## Mycolicibacterium smegmatis rho, Transcription termination factor Rho [MSMEG_4954]

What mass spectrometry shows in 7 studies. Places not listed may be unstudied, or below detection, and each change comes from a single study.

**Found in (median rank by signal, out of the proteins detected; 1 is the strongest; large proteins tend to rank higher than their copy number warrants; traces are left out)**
cultured cells — rank 110 of 3200 (6 studies, 65 to 470)

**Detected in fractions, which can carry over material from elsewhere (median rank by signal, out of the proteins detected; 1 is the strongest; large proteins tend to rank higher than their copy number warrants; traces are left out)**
cultured cells, ribosomes — rank 210 of 3100 (1 study)
cultured cells, soluble fraction — rank 450 of 1600 (1 study)